Metabolites identified in raw ground beef (Bos taurus) ethanol extract

Raw ground beef was extracted with ethanol and analysed by reverse-phase liquid chromatography with positive-mode tandem mass spectrometry, and compounds were named by library matching of fragment spectra. Skeletal muscle contains high levels of histidine-containing dipeptides such as carnosine and anserine, which act as pH buffers and antioxidants.

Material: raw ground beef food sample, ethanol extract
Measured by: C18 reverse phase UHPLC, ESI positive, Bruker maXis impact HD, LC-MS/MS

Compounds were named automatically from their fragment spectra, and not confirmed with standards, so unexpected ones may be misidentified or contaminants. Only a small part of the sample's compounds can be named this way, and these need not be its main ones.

Anserine
Asp-Phe
Carnosine
Histidine
Tryptophan
Tyrosine
Tyrosyl-proline

Carnosine and anserine are the hallmark histidine dipeptides of skeletal muscle, and free histidine, one of their building blocks, was also identified. Short peptides such as Asp-Phe and tyrosyl-proline probably come from protein breakdown in the meat.